# Binding of HEK293T extract proteins to ubiquitin acetylated at lysine 27 versus unmodified ubiquitin

Ubiquitin acetylated at lysine 27 was generated site-specifically in E. coli with an engineered acetyllysine tRNA synthetase system. It was immobilized on Strep-Tactin beads and used to capture proteins from human HEK293T whole-cell extract, alongside unmodified ubiquitin for comparison. Lysine 27 is largely buried in the core of ubiquitin.

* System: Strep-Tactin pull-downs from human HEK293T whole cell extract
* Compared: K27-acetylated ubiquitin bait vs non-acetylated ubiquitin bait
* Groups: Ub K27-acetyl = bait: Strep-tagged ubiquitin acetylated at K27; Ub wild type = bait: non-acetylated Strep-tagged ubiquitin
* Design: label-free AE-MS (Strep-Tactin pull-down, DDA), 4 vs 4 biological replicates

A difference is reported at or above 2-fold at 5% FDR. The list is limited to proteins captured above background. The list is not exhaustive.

Of 1350 proteins compared, none was higher and 17 lower in “Ub K27-acetyl” than in “Ub wild type”.

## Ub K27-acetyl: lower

| gene | name | fold change | replicates agreeing |
| --- | --- | --- | --- |
| USP14 | Ubiquitin carboxyl-terminal hydrolase 14 | 16x | 4/4 |
| OTUB1 | Ubiquitin thioesterase OTUB1 | 16x | 4/4 |
| USP15 | Ubiquitin carboxyl-terminal hydrolase 15 | 11x | 2/2 |
| UBAC1 | Ubiquitin-associated domain-containing protein 1 | 6.4x | 4/4 |
| OTUD5 | OTU domain-containing protein 5 | 5.7x | 4/4 |
| WRNIP1 | ATPase WRNIP1 | 5.5x | 4/4 |
| UBE2E1 | Ubiquitin-conjugating enzyme E2 E1 | 5.4x | 2/2 |
| USP9X | Ubiquitin carboxyl-terminal hydrolase 9X | 4.5x | 4/4 |
| TIMM8A | Mitochondrial import inner membrane translocase subunit Tim8 A | 3.6x | 4/4 |
| TIMM13 | Mitochondrial import inner membrane translocase subunit Tim13 | 3x | 4/4 |
| BRCC3 | Lys-63-specific deubiquitinase BRCC36 | 2.7x | 4/4 |
| BABAM2 | BRISC and BRCA1-A complex member 2 | 2.7x | 4/4 |
| USP24 | Ubiquitin carboxyl-terminal hydrolase 24 | 2.6x | 4/4 |
| TIMM8B | Mitochondrial import inner membrane translocase subunit Tim8 B | 2.4x | 4/4 |
| RAD23A | UV excision repair protein RAD23 homolog A | 2.2x | 4/4 |
| PSMC1 | 26S proteasome regulatory subunit 4 | 2.1x | 4/4 |
| PSMC6 | 26S proteasome regulatory subunit 10B | 2x | 4/4 |

All differences are reduced capture. The largest losses involve the deubiquitinases USP14, OTUB1 and USP15, followed by UBAC1, OTUD5, WRNIP1 and the E2 enzyme UBE2E1.